**Bos taurus Deoxyribonuclease TATDN1 (TATDN1)**

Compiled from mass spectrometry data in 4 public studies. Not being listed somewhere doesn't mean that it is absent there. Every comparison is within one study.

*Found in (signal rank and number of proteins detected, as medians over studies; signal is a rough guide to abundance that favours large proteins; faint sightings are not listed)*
submandibular gland — #910 of 3100 (1 study)
granulosa cells — #2000 of 4100 (1 study)
kidney — #2500 of 5200 (1 study)
MDBK cells (Bos taurus with Caprine alphaherpesvirus 1) — #2200 of 3100 (1 study)
MDBK cells — #2200 of 3100 (1 study)